BOP2, Protein BOP2, Saccharomyces cerevisiae

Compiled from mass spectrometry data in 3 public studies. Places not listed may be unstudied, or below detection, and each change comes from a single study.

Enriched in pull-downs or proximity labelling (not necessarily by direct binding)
* GFP-Sgt1 pull-down vs GFP alone, at 30 °C — anti-GFP pull-downs from Saccharomyces cerevisiae cells expressing GFP or GFP-Sgt1 — 3.5× (n=4)
* GFP-Sgt1 pull-down vs GFP alone, after heat shock at 42 °C for 30 min — anti-GFP pull-downs from Saccharomyces cerevisiae cells expressing GFP or GFP-Sgt1 — 2.8× (n=4)

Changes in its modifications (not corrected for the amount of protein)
* S383 phosphorylation (Q06150): rim15 deletion vs wild type, both treated with rapamycin for 1 h — Saccharomyces cerevisiae cells grown in synthetic dextrose complete medium — 4.3× higher (n=3)
* S383 phosphorylation (Q06150): rapamycin for 1 h vs untreated, in npr1 deletion cells — Saccharomyces cerevisiae cells grown in synthetic dextrose complete medium — 1.8× higher (n=3)
* S383 phosphorylation (Q06150): nitrogen starvation vs exponential growth, wild type — Saccharomyces cerevisiae wild-type cells grown in synthetic dextrose complete medium — 2.1× higher (n=6)